== Cullin-2 (cul2) in Danio rerio ==

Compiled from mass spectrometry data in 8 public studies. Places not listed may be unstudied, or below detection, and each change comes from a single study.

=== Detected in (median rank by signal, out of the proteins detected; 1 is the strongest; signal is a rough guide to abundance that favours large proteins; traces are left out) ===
sperm [#490 of 4700 (1 study)]
gastrointestinal tract [#850 of 1700 (1 study)]
embryo [#1900 of 7700 (1 study)]
ventricle [#2300 of 5000 (1 study)]
larval trunk [#2900 of 6800 (1 study)]
atrium [#2700 of 5300 (1 study)]
PAC2 cells [#3000 of 6400 (1 study)]
larva [#3400 of 6000 (1 study)]
liver [#3400 of 5200 (1 study)]